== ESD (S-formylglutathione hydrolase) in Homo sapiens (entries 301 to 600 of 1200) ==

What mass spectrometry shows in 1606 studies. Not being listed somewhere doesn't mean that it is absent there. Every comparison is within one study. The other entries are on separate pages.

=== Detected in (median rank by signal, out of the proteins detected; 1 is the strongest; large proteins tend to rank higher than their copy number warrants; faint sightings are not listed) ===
frontal cortex — rank 480 of 3500 (6 studies, 120 to 530)
prostate tumor xenograft — rank 310 of 1500 (1 study)
frontal lobe — rank 440 of 3000 (1 study)
SKM-1 cells — rank 620 of 6000 (1 study)
diffuse intrinsic pontine glioma cells — rank 410 of 2600 (1 study)
hTERT-BJ-5ta fibroblasts — rank 390 of 2300 (1 study)
renal proximal tubular epithelial cells (Homo sapiens with BK polyomavirus) — rank 700 of 7500 (1 study)
CaOV3 cells — rank 570 of 5000 (1 study)
prostate — rank 410 of 2500 (4 studies, 340 to 540)
teratoma — rank 480 of 3400 (1 study)
dermal fibroblasts — rank 590 of 5300 (10 studies, middle half 560 to 1100)
HPNE cells — rank 570 of 4900 (1 study)
bone marrow leukemic blasts — rank 380 of 2200 (1 study)
Ewing sarcoma cells — rank 700 of 7300 (1 study)
293T cells (Homo sapiens with Severe acute respiratory syndrome coronavirus 2) — rank 710 of 7600 (1 study)
SIG-M5 cells — rank 620 of 5800 (1 study)
mitral valve — rank 350 of 1900 (2 studies, 320 to 390)
RPE1 cells — rank 450 of 3000 (5 studies, 400 to 590)
myoblasts — rank 420 of 2700 (2 studies, 380 to 470)
monocyte-derived mature dendritic cells (Homo sapiens with Human alphaherpesvirus 1) — rank 510 of 3900 (1 study)
MD55A3 cells — rank 720 of 7700 (1 study)
BLM cells — rank 720 of 7700 (1 study)
monocyte-derived mature dendritic cells — rank 510 of 3900 (1 study)
A431 cells — rank 650 of 6200 (4 studies, 550 to 1100)
cardiac fibroblasts — rank 470 of 3200 (2 studies, 450 to 480)
UT-7 cells — rank 630 of 5900 (1 study)
substantia nigra — rank 470 of 3200 (4 studies, 350 to 670)
HEL cells — rank 610 of 5500 (1 study)
skin fibroblasts — rank 520 of 3900 (10 studies, middle half 380 to 620)
ACHN cells — rank 480 of 3400 (1 study)
umbilical artery — rank 190 of 500 (1 study)
OKF6/TERT1 cells — rank 540 of 4100 (1 study)
brain — rank 570 of 4700 (5 studies, 310 to 940)
RPTEC/TERT1 cells — rank 480 of 3300 (2 studies, 390 to 570)
NB1 cells — rank 760 of 8300 (2 studies, 250 to 1300)
HepAD38 cells — rank 560 of 4400 (1 study)
Kasumi-1 cells — rank 560 of 4500 (3 studies, 420 to 1100)
peripheral blood AML blasts — rank 630 of 5500 (1 study)
HSB-2 cells — rank 490 of 3300 (1 study)
NCI-H1650 cells — rank 490 of 3300 (1 study)
white matter — rank 430 of 2600 (5 studies, 160 to 840)
tonsil — rank 510 of 3600 (2 studies, 480 to 540)
sperm — rank 490 of 3300 (8 studies, middle half 400 to 760)
colon organoids — rank 490 of 3300 (3 studies, 220 to 720)
imBMEP-A cells — rank 500 of 3500 (1 study)
bone marrow mesenchymal stem cells — rank 540 of 4000 (3 studies, 310 to 1000)
cartilage — rank 210 of 620 (1 study)
HUVEC — rank 670 of 6000 (7 studies, 410 to 1000)
coronary artery endothelial cells — rank 540 of 3900 (4 studies, 340 to 760)
HFFF2 cells — rank 700 of 6700 (1 study)
BJ fibroblasts — rank 430 of 2500 (1 study)
iPSC-derived midbrain progenitor cells — rank 700 of 6700 (1 study)
LOUCY cells — rank 520 of 3600 (1 study)
WI-38 cells — rank 430 of 2500 (1 study)
Tig120 fibroblasts — rank 510 of 3500 (1 study)
premotor cortex — rank 530 of 3700 (1 study)
neural retina — rank 250 of 810 (1 study)
KURAMOCHI cells — rank 620 of 5100 (1 study)
2-cell embryo — rank 680 of 6100 (1 study)
RCC4 cells — rank 700 of 6300 (1 study)
podocytes — rank 450 of 2700 (2 studies, 370 to 540)
breast — rank 450 of 2600 (5 studies, 330 to 500)
Caki-2 cells — rank 410 of 2100 (2 studies, 280 to 530)
lymphoma cell lines — rank 850 of 9100 (1 study)
OCI-AML2 cells — rank 640 of 5200 (2 studies, 590 to 700)
iPSC-derived cardiomyocyte differentiation culture — rank 590 of 4400 (1 study)
thyroid gland — rank 560 of 4000 (3 studies, 360 to 950)
MRC-5 cells — rank 530 of 3500 (3 studies, 480 to 680)
HFFF-TERT fibroblasts — rank 740 of 6900 (2 studies, 680 to 800)
skin — rank 480 of 2900 (13 studies, middle half 340 to 620)
A375 cells — rank 670 of 5600 (14 studies, middle half 410 to 1200)
colorectal cancer organoids — rank 610 of 4600 (4 studies, 230 to 890)
seminal plasma — rank 250 of 780 (1 study)
mural thrombus — rank 370 of 1700 (1 study)
myoblasts (Homo sapiens with Zika virus) — rank 520 of 3300 (1 study)
SaOS-2 cells — rank 660 of 5400 (2 studies, 580 to 740)
LS174T cells — rank 620 of 4700 (2 studies)
SD-1 cells — rank 680 of 5700 (1 study)
kidney tubulointerstitium — rank 740 of 6800 (1 study)
HT-1080 cells — rank 640 of 5000 (5 studies, 430 to 1200)
aortic endothelial cells — rank 710 of 6100 (2 studies, 610 to 810)
umbilical cord blood — rank 420 of 2200 (1 study)
liver microtissues — rank 330 of 1300 (1 study)
dentate gyrus — rank 640 of 4900 (1 study)
SK-N-BE(2) cells — rank 740 of 6600 (2 studies, 380 to 1100)
monocytes — rank 490 of 2900 (4 studies, 340 to 820)
colorectal adenoma — rank 660 of 5200 (2 studies, 470 to 850)
skull bone marrow — rank 600 of 4300 (1 study)
differentiated SH-SY5Y cells — rank 330 of 1300 (1 study)
hCMEC/D3 cells — rank 680 of 5500 (2 studies, 660 to 700)
cancer-associated fibroblasts — rank 750 of 6700 (2 studies, 700 to 810)
CD4+ T cells — rank 660 of 5200 (4 studies, 500 to 2500)
Ishikawa cells — rank 680 of 5400 (2 studies, 340 to 1000)
pancreatic tumor — rank 660 of 5100 (4 studies, 420 to 840)
NCH82 cells — rank 470 of 2600 (1 study)
trigeminal ganglion — rank 440 of 2300 (1 study)
induced hepatocytes — rank 710 of 5900 (1 study)
THP-1 macrophages (Homo sapiens with Vaccinia virus) — rank 790 of 7200 (1 study)
testicular peritubular cells — rank 470 of 2600 (2 studies, 380 to 560)
SKOV3-IP1 cells — rank 740 of 6300 (1 study)
bladder cancer cell lines — rank 650 of 4900 (1 study)
SUP-T1 cells — rank 490 of 2700 (2 studies, 450 to 520)
occipital cortex — rank 580 of 3800 (1 study)
HFFF-TERT fibroblasts (Homo sapiens with Vaccinia virus) — rank 790 of 6900 (2 studies, 700 to 880)
SW1990 cells — rank 800 of 7000 (1 study)
CHLA-266 cells — rank 500 of 2700 (1 study)
OCI-AML5 cells — rank 730 of 5900 (1 study)
germinal vesicle oocytes — rank 740 of 6000 (1 study)
A549-ACE2 cells (Homo sapiens with Severe acute respiratory syndrome coronavirus 2) — rank 730 of 5700 (3 studies, 600 to 950)
chronic lymphocytic leukemia cells — rank 600 of 3800 (3 studies, 260 to 660)
adipose-derived stem cells — rank 540 of 3100 (1 study)
SK-OV-3 cells — rank 640 of 4400 (4 studies, 210 to 790)
AML cells — rank 740 of 5800 (4 studies, 400 to 1100)
Hep3B2.1-7 cells — rank 790 of 6600 (1 study)
motor cortex — rank 540 of 3000 (1 study)
BT12 cells — rank 470 of 2400 (1 study)
ascending colon — rank 460 of 2300 (1 study)
white blood cells — rank 450 of 2100 (2 studies, 390 to 510)
bone marrow — rank 610 of 3800 (2 studies, 380 to 830)
MCF7 cells — rank 640 of 4200 (36 studies, middle half 390 to 840)
peripheral nerve — rank 210 of 450 (1 study)
BT40 cells — rank 670 of 4600 (1 study)
CD8+ T cell clones — rank 530 of 2800 (1 study)
KGN cells — rank 630 of 4100 (3 studies, 570 to 850)
myocardium — rank 530 of 2800 (1 study)
nasal epithelium ALI culture — rank 650 of 4300 (1 study)
hippocampal graft (Homo sapiens with Mus musculus) — rank 870 of 7600 (1 study)
rectal cancer — rank 630 of 4000 (1 study)
PANC-1 and stellate cell co-culture — rank 460 of 2200 (1 study)
neutrophils — rank 550 of 3100 (4 studies, 350 to 1200)
stratum corneum — rank 590 of 3500 (1 study)
tumor — rank 790 of 6200 (1 study)
mature monocyte-derived dendritic cells — rank 620 of 3800 (1 study)
seminal vesicle — rank 430 of 1800 (1 study)
iPSC-derived neuronal cells — rank 870 of 7600 (1 study)
A549-ACE2 cells (Homo sapiens with Severe acute respiratory syndrome-related coronavirus) — rank 760 of 5700 (1 study)
Caki-1 cells — rank 470 of 2200 (3 studies, 310 to 530)
LNCaP AI cells — rank 820 of 6700 (1 study)
kidney tubular epithelial cells — rank 960 of 9200 (1 study)
sonicate fluid — rank 440 of 1900 (2 studies, 360 to 510)
iPSC-derived cardiac cells — rank 830 of 6800 (1 study)
anus — rank 510 of 2600 (1 study)
22Rv1 cells — rank 720 of 5100 (9 studies, middle half 510 to 890)
iPSC-derived macrophages — rank 680 of 4500 (4 studies, 450 to 1800)
acute myeloid leukemia cells — rank 660 of 4300 (1 study)
endothelial cells — rank 530 of 2700 (2 studies, 300 to 750)
pancreatic neuroendocrine neoplasm — rank 860 of 7000 (1 study)
skin-derived mast cells — rank 660 of 4100 (1 study)
mature monocyte-derived dendritic cells (Homo sapiens with human herpesvirus 2) — rank 640 of 3800 (1 study)
HaCaT cells — rank 590 of 3200 (8 studies, middle half 460 to 810)
monocyte-derived macrophages — rank 640 of 3900 (10 studies, middle half 470 to 810)
kidney perfusate — rank 180 of 310 (1 study)
cerebral cortex — rank 760 of 5500 (5 studies, 420 to 900)
vertebra — rank 780 of 5700 (1 study)
tear fluid — rank 540 of 2700 (6 studies, 280 to 780)
appendix — rank 470 of 2000 (1 study)
stem cell-derived islets — rank 710 of 4700 (1 study)
H1299 cells — rank 890 of 7300 (3 studies, 800 to 1000)
cancer cell lines — rank 870 of 6900 (2 studies, 580 to 1200)
THP-1 cells — rank 700 of 4400 (19 studies, middle half 530 to 930)
A549-ACE2 cells — rank 790 of 5700 (3 studies, 610 to 1200)
iPSC-derived podocytes — rank 610 of 3400 (1 study)
kidney — rank 550 of 2700 (10 studies, middle half 350 to 650)
CD3+ T cells — rank 580 of 3100 (1 study)
upper respiratory tract swabs (Homo sapiens with Severe acute respiratory syndrome coronavirus 2) — rank 360 of 1200 (1 study)
kidney organoids — rank 650 of 3800 (2 studies, 560 to 750)
mature monocyte-derived dendritic cells (Homo sapiens with human herpesvirus 1) — rank 640 of 3800 (1 study)
TT cells — rank 950 of 8100 (1 study)
glioblastoma cells — rank 630 of 3600 (7 studies, 210 to 1500)
Panc-1 cells — rank 790 of 5600 (8 studies, middle half 490 to 810)
EA.hy926 cells — rank 940 of 7900 (2 studies, 600 to 1300)
SK-HEP-1 cells — rank 640 of 3600 (1 study)
right atrial appendage — rank 670 of 3900 (1 study)
nasal epithelium ALI culture (Homo sapiens with Severe acute respiratory syndrome coronavirus 2) — rank 700 of 4300 (1 study)
coronary artery smooth muscle cells — rank 640 of 3600 (2 studies, 480 to 800)
A549 cells (Homo sapiens with Severe acute respiratory syndrome coronavirus 2) — rank 680 of 4100 (4 studies, 600 to 1100)
drain fluid — rank 410 of 1500 (1 study)
abdominal aorta — rank 260 of 600 (1 study)
MIA PaCa-2 cells — rank 760 of 5100 (13 studies, middle half 500 to 1000)
umbilical vein endothelial cells — rank 690 of 4100 (6 studies, 290 to 1700)
double-positive cells — rank 810 of 5800 (1 study)
cerebellum — rank 660 of 3700 (5 studies, 380 to 730)
THP-1 cells (Homo sapiens with Semliki Forest virus) — rank 750 of 4900 (1 study)
tumor pericytes — rank 810 of 5600 (1 study)
RD cells — rank 950 of 7700 (2 studies, 480 to 1400)
H292 cells — rank 440 of 1700 (1 study)
SCC13 cells — rank 720 of 4400 (1 study)
pancreatic β-like cell spheroids — rank 530 of 2400 (1 study)
amnion — rank 500 of 2100 (1 study)
melanoma — rank 940 of 7300 (3 studies, 240 to 1200)
limbal epithelial stem cells — rank 700 of 4100 (1 study)
trophectoderm-like cells — rank 1000 of 8600 (1 study)
LX-2 cells — rank 940 of 7300 (2 studies, 800 to 1100)
epidermis — rank 520 of 2300 (3 studies, 270 to 1600)
mammary gland — rank 340 of 950 (1 study)
SUIT-2.028 cells — rank 460 of 1700 (1 study)
breast tumor — rank 670 of 3700 (8 studies, middle half 520 to 1100)
prostate cancer cells — rank 930 of 7100 (3 studies, 560 to 1900)
left atrial appendage — rank 520 of 2200 (1 study)
ileum — rank 660 of 3500 (1 study)
PC-3 cells — rank 850 of 5800 (10 studies, middle half 720 to 870)
heart — rank 590 of 2800 (5 studies, 360 to 830)
SW48 cells — rank 650 of 3400 (1 study)
AC16 cells — rank 900 of 6500 (2 studies, 750 to 1000)
cholangiocytes — rank 970 of 7500 (1 study)
RMG-1 cells — rank 570 of 2500 (1 study)
monocytes (Homo sapiens with Zika virus) — rank 600 of 2800 (1 study)
ARPE-19 cells — rank 910 of 6600 (2 studies, 550 to 1300)
H441 cells — rank 990 of 7700 (2 studies, 830 to 1200)
luminal progenitor cells — rank 860 of 5800 (1 study)
LGG275 astrocytoma cells — rank 820 of 5300 (1 study)
lung — rank 640 of 3200 (10 studies, middle half 460 to 890)
SK-N-SH cells (Homo sapiens with West Nile virus) — rank 640 of 3200 (1 study)
cytotrophoblast progenitor cells — rank 610 of 2900 (1 study)
triple-negative breast cancer cells — rank 540 of 2300 (1 study)
Huh7 cells — rank 950 of 7000 (12 studies, middle half 800 to 1500)
induced regulatory T cells — rank 670 of 3500 (1 study)
infected red blood cells (Plasmodium falciparum with Homo sapiens) — rank 500 of 1900 (1 study)
intestinal organoid monolayers (Homo sapiens with microbial community) — rank 910 of 6300 (1 study)
heart left ventricle — rank 630 of 3100 (5 studies, 430 to 690)
craniopharyngioma — rank 680 of 3600 (1 study)
HUVEC-CS cells — rank 880 of 5900 (1 study)
gastric cancer cell lines — rank 990 of 7500 (1 study)
WM239A cells — rank 970 of 7200 (1 study)
U-87 MG cells — rank 830 of 5200 (4 studies, 390 to 1700)
UPMD2 cells — rank 650 of 3200 (1 study)
A549 cells — rank 910 of 6200 (30 studies, middle half 760 to 1100)
neurons — rank 880 of 5800 (1 study)
pericytes — rank 930 of 6500 (1 study)
bone marrow mesenchymal stromal cells — rank 800 of 4800 (2 studies, 290 to 1300)
A431/CCKBR cells — rank 690 of 3500 (1 study)
HFFF2 cells (Homo sapiens with Human betaherpesvirus 5) — rank 960 of 6800 (1 study)
epidermal keratinocytes — rank 590 of 2600 (2 studies, 470 to 710)
OVSAHO cells — rank 820 of 5000 (1 study)
Huh1 cells — rank 900 of 5900 (2 studies, 740 to 1100)
ReN-derived astrocytes — rank 570 of 2300 (1 study)
A549-hACE2 cells — rank 970 of 6700 (1 study)
induced neurons — rank 900 of 5900 (5 studies, 240 to 1000)
iPSC-derived microglia — rank 820 of 4800 (4 studies, 550 to 1600)
skull — rank 850 of 5100 (1 study)
pancreatic stroma — rank 870 of 5300 (1 study)
SW620 cells — rank 850 of 5000 (6 studies, 690 to 3600)
THP-1 macrophages — rank 680 of 3200 (11 studies, middle half 510 to 690)
TIG-3 cells — rank 980 of 6700 (1 study)
NIH:OVCAR-3 cells — rank 840 of 4900 (1 study)
A549-hACE2 cells (Homo sapiens with Severe acute respiratory syndrome coronavirus 2) — rank 980 of 6700 (1 study)
UM-UC-3 cells — rank 770 of 4100 (2 studies, 680 to 860)
neural stem cell spheroids — rank 620 of 2600 (1 study)
liver sinusoidal endothelial cells — rank 990 of 6800 (1 study)
lung tumor — rank 830 of 4700 (5 studies, 390 to 1100)
iPSC-derived cardiomyocytes — rank 820 of 4600 (8 studies, middle half 680 to 1100)
HFFF-TERT fibroblasts (Homo sapiens with Human betaherpesvirus 5) — rank 1000 of 7000 (2 studies, 900 to 1100)
conventional CD4+ T cells — rank 660 of 3000 (1 study)
neural progenitor cells — rank 770 of 4000 (6 studies, 440 to 950)
midbrain organoids — rank 810 of 4400 (2 studies, 790 to 820)
Mono-Mac-6 cells — rank 950 of 6000 (1 study)
H460 cells — rank 850 of 4800 (2 studies, 140 to 1600)
NBL-S cells — rank 760 of 3900 (1 study)
blood platelets — rank 620 of 2600 (4 studies, 520 to 730)
DU145 cells — rank 970 of 6200 (2 studies, 890 to 1000)
786-O cells — rank 570 of 2200 (1 study)
granulosa cells — rank 780 of 4000 (4 studies, 500 to 1100)
SK-N-SH cells (Homo sapiens with Japanese encephalitis virus) — rank 700 of 3200 (1 study)
SNU-C5 cells (Homo sapiens with Escherichia coli) — rank 1200 of 9100 (1 study)
LM3 cells — rank 900 of 5300 (1 study)
thyroid — rank 540 of 1900 (3 studies, 190 to 940)
pelvis bone marrow — rank 920 of 5500 (1 study)
prefrontal cortex — rank 500 of 1600 (3 studies, 110 to 1400)
Hs 766T cells — rank 610 of 2400 (2 studies, 410 to 800)
SK-N-SH cells (Homo sapiens with Severe acute respiratory syndrome coronavirus 2) — rank 840 of 4600 (1 study)
92-1 cells — rank 670 of 2900 (1 study)
iPSC-derived cortical neurons — rank 920 of 5500 (2 studies, 400 to 1400)
meningioma — rank 500 of 1600 (2 studies, 320 to 680)
SCaBER cells — rank 920 of 5400 (1 study)
iPS cells — rank 720 of 3400 (5 studies, 510 to 1200)
differentiated neural progenitor cells — rank 970 of 5900 (1 study)
Calu-3 cells (Homo sapiens with Severe acute respiratory syndrome coronavirus 2) — rank 1100 of 7400 (4 studies, 400 to 1700)
bone marrow stromal cells — rank 670 of 2800 (2 studies, 580 to 760)
SK-MEL-2 cells — rank 1000 of 6600 (1 study)
A549 cells (Homo sapiens with Simian adenovirus Y25 with Severe acute respiratory syndrome coronavirus 2) — rank 1000 of 6400 (1 study)
placental villi (Homo sapiens with Zika virus) — rank 720 of 3200 (1 study)
NCI-H292 cells — rank 570 of 2000 (1 study)
T47D cells — rank 830 of 4300 (8 studies, middle half 730 to 1100)
Huh-7 Lunet cells — rank 660 of 2700 (1 study)
vestibular schwannoma — rank 290 of 530 (1 study)
T24 cells — rank 840 of 4400 (4 studies, 490 to 1200)
semen — rank 450 of 1300 (2 studies, 400 to 500)
fibroblasts — rank 970 of 5700 (6 studies, 310 to 3100)
induced pluripotent stem cells — rank 1100 of 7000 (20 studies, middle half 840 to 1400)
SK-N-BE(2)-C cells — rank 880 of 4700 (1 study)
MEL202 R625G-DEG cells — rank 1100 of 7900 (1 study)
VCaP cells — rank 1000 of 6300 (2 studies, 750 to 1300)
SNU-C5 cells — rank 1100 of 8000 (1 study)
T cells — rank 790 of 3700 (7 studies, 210 to 930)
cardiac microtissue — rank 740 of 3300 (1 study)
SQ20B cells — rank 740 of 3200 (1 study)
cerebral arteries — rank 270 of 430 (1 study)
MelJuSo cells — rank 920 of 5000 (2 studies, 660 to 1200)
monocyte-derived dendritic cells — rank 600 of 2100 (1 study)
blastocyst — rank 1000 of 5800 (1 study)